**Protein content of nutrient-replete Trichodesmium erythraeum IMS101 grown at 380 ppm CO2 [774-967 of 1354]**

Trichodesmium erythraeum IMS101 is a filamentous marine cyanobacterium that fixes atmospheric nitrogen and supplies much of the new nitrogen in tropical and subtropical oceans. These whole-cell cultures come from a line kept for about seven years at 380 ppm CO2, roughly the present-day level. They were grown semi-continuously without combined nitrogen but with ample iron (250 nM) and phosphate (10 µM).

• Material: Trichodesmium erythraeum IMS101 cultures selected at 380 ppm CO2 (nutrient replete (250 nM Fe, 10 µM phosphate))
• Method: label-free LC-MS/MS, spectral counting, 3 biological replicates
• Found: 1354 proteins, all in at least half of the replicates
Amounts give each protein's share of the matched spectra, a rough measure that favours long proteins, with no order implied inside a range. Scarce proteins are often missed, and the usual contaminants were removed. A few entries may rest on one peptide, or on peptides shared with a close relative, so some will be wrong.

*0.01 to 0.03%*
gi|113473985 (putative sulfite oxidase subunit YedY); gi|113473989 (hypothetical protein); gi|113474002 (metallophosphoesterase); gi|113474005 (aspartate kinase); gi|113474008 (hypothetical protein); gi|113474014 (Na-Ca exchanger/integrin-beta4); gi|113474017 (vitamin K epoxide reductase); gi|113474059 (hypothetical protein); gi|113474070 (photosystem II oxygen evolving complex protein PsbP); gi|113474103 (putative transcriptional regulator); gi|113474107 (hypothetical protein); gi|113474118 (creatininase); gi|113474142 (hypothetical protein); gi|113474157 (50S ribosomal protein L12); gi|113474191 (TenA family transcription regulator); gi|113474226 (hypothetical protein); gi|113474230 (CO2 hydration protein); gi|113474292 (peptidase M50); gi|113474294 (glyoxalase/bleomycin resistance protein/dioxygenase); gi|113474326 (glucosamine--fructose-6-phosphate aminotransferase); gi|113474330 (serine/threonine protein kinase); gi|113474346 (peptidase S16, lon-like); gi|113474363 (UDP-N-acetylmuramoyl-tripeptide--D-alanyl-D-alanine ligase); gi|113474384 (transaldolase); gi|113474408 (DNA polymerase I); gi|113474435 (ATP phosphoribosyltransferase regulatory subunit / ATP phosphoribosyltransferase); gi|113474483 (hypothetical protein).
gi|113474485 (glycosyltransferase-like protein); gi|113474510 (NAD(P)H-quinone oxidoreductase subunit 4); gi|113474527 (BolA-like protein); gi|113474530 (stress responsive alpha-beta barrel); gi|113474536 (dihydroneopterin aldolase); gi|113474606 (molybdopterin molybdochelatase); gi|113474654 (ABC transporter-like protein); gi|113474656 (hypothetical protein); gi|113474662 (hypothetical protein); gi|113474686 (hypothetical protein); gi|113474702 (branched chain amino acid aminotransferase); gi|113474750 (thioredoxin domain-containing protein); gi|113474752 (hemA gene product); gi|113474785 (HEAT repeat-containing PBS lyase); gi|113474790 (ankyrin); gi|113474793 (NmrA-like protein); gi|113474800 (phosphoglyceromutase); gi|113474807 (5-oxoprolinase); gi|113474821 (cyclic nucleotide-binding protein); gi|113474880 (hypothetical protein); gi|113474932 (hypothetical protein); gi|113474994 (phhB gene product); gi|113475054 (NUDIX hydrolase); gi|113475059 (fumC gene product); gi|113475070 (thioesterase); gi|113475078 (hypothetical protein); gi|113475085 (type 11 methyltransferase).
gi|113475157 (plasmid stabilization system protein); gi|113475160 (proX gene product); gi|113475162 (rplI gene product); gi|113475224 (hypothetical protein); gi|113475230 (glucose-1-phosphate thymidylyltransferase); gi|113475312 (3'-5' exonuclease); gi|113475319 (sodium/hydrogen exchanger); gi|113475326 (N-acetyltransferase GCN5); gi|113475327 (Tic22-like); gi|113475419 (twitching motility protein); gi|113475434 (hypothetical protein); gi|113475442 (ppnK gene product); gi|113475443 (SMP-30/gluconolaconase/LRE-like region); gi|113475444 (Na-Ca exchanger/integrin-beta4); gi|113475449 (cytochrome-c oxidase); gi|113475530; gi|113475553 (4Fe-4S ferredoxin); gi|113475568 (DNA topoisomerase IV subunit A); gi|113475574 (peptidase M48, Ste24p); gi|113475580 (gamma-glutamyl kinase); gi|113475590 (adenylylsulfate kinase); gi|113475620 (phosphoribosylformylglycinamidine synthase subunit I); gi|113475710 (hypothetical protein); gi|113475740 (cob(I)yrinic acid a,c-diamide adenosyltransferase); gi|113475741 (rph gene product); gi|113475758 (sulfotransferase); gi|113475816 (FAD-binding monooxygenase).
gi|113475825 (abortive infection protein); gi|113475829 (aroE gene product); gi|113475833 (upp gene product); gi|113475952 (hypothetical protein); gi|113476005 (hypothetical protein); gi|113476017 (hypothetical protein); gi|113476044 (hypothetical protein); gi|113476059 (hypothetical protein); gi|113476067 (glutathione S-transferase-like protein); gi|113476093 (peptidase C14, caspase catalytic subunit p20); gi|113476105 (photosystem antenna protein-like protein); gi|113476112 (chorismate mutase); gi|113476126 (hypothetical protein); gi|113476153 (heme utilization protein HuvX); gi|113476185 (hypothetical protein); gi|113476220 (hypothetical protein); gi|113476248 (phospholipase/carboxylesterase); gi|113476267 (competence damage-inducible protein A); gi|113476273 (acireductone dioxygenase); gi|113476304 (redoxin); gi|113476305 (cyclophilin type peptidyl-prolyl cis-trans isomerase); gi|113476339 (putative nucleotide-binding protein); gi|113476345 (succinyl-CoA synthetase subunit beta); gi|113476350 (hypothetical protein); gi|113476404 (extracellular solute-binding protein); gi|113476457 (pyrG gene product); gi|113476466 (hypothetical protein).
gi|113476490 (zinc-binding alcohol dehydrogenase); gi|113476550 (rpmE gene product); gi|113476584 (serine O-acetyltransferase); gi|113476645 (capsular polysaccharide biosynthesis protein-like protein); gi|113476651 (hypothetical protein); gi|113476700 (hypothetical protein); gi|113476709 (indole-3-glycerol phosphate synthase); gi|113476715 (UDP-N-acetylglucosamine 1-carboxyvinyltransferase); gi|113476719 (redoxin); gi|113476738 (WD-40 repeat-containing protein); gi|113476758 (G-D-S-L family lipolytic protein); gi|113476764 (hypothetical protein); gi|113476772 (methyl-accepting chemotaxis sensory transducer); gi|113476774 (response regulator receiver protein); gi|113476798 (glyceraldehyde-3-phosphate dehydrogenase); gi|113476807 (50S ribosomal protein L25); gi|113476811 (hypothetical protein); gi|113476828 (thioredoxin); gi|113476834 (fabZ gene product); gi|113476887 (beta-Ig-H3/fasciclin); gi|113476896 (septum site-determining protein MinD); gi|113476902 (hypothetical protein); gi|113476907 (ABC transporter-like protein); gi|113476910 (N-acetyltransferase GCN5); gi|113476933 (hypothetical protein); gi|113476935 (glycogen debranching protein GlgX); gi|113476939 (glycosyl transferase family protein).
gi|113476942 (thioredoxin); gi|113476983 (surE gene product); gi|113476996 (response regulator receiver protein); gi|113476997 (rfaE bifunctional protein); gi|113477004 (rubredoxin-type Fe(Cys)4 protein); gi|113477058 (nitroreductase); gi|113477122 (DNA mismatch repair protein MutS); gi|113477147 (basic membrane lipoprotein); gi|113477170 (amidophosphoribosyltransferase); gi|113477194 (succinate dehydrogenase iron-sulfur subunit); gi|113477199 (1-(5-phosphoribosyl)-5-[(5-phosphoribosylamino)methylideneamino] imidazole-4-carboxamide isomerase); gi|113477201 (MiaB-like tRNA modifying protein YliG); gi|113477233 (nitrogenase-associated protein); gi|113477261 (circadian clock protein KaiB); gi|113477269 (light-independent protochlorophyllide reductase subunit B); gi|113477273 (hypothetical protein); gi|113477280 (putative flavin-binding monooxygenase); gi|113477284 (hypothetical protein); gi|113477304 (ethanolamine utilization protein EutN/carboxysome structural protein Ccml); gi|113477307 (NAD(P)H-quinone oxidoreductase subunit F); gi|113477321 (hypothetical protein); gi|113477353 (hypothetical protein); gi|113477370 (short-chain dehydrogenase/reductase SDR); gi|113477384 (periplasmic binding protein); gi|113477430 (carboxypeptidase); gi|113477433 (hypothetical protein); gi|113477456 (protein tyrosine phosphatase).
gi|113477486 (hypothetical protein); gi|113477530 (glycine betaine ABC transporter substrate-binding protein); gi|113477548 (protein NifT/FixU); gi|113477549 (NifZ protein); gi|113477564 (iron-sulfur cluster assembly accessory protein); gi|113477594 (hypothetical protein); gi|113477611 (prmA gene product); gi|113477613 (hypothetical protein); gi|113477614 (RNA-binding protein S4); gi|113477642 (methyl-accepting chemotaxis sensory transducer); gi|113477648 (hypothetical protein); gi|113477677 (2,3-dimethylmalate lyase); gi|113477694 (pentapeptide repeat-containing protein); gi|113477780 (hypothetical protein); gi|113477792 (alpha amylase); gi|113477793 (peptidase S8/S53 subtilisin kexin sedolisin); gi|113477821 (TRAP dicarboxylate transporter subunit DctP); gi|113477832 (hypothetical protein); gi|113477856 (hypothetical protein); gi|113477881 (murD gene product); gi|113477889 (two component LuxR family transcriptional regulator); gi|113477911 (extracellular solute-binding protein); gi|113477959 (hypothetical protein); gi|113477979 (PAP fibrillin); gi|113477989 (rpsU gene product); gi|113478105 (ribonuclease H); gi|113478181 (lpxD gene product).
gi|113478231 (hypothetical protein); gi|113478285 (hypothetical protein); gi|113478345 (ethyl tert-butyl ether degradation EthD); gi|113478359 (hypothetical protein); gi|113478383 (heat shock protein DnaJ-like).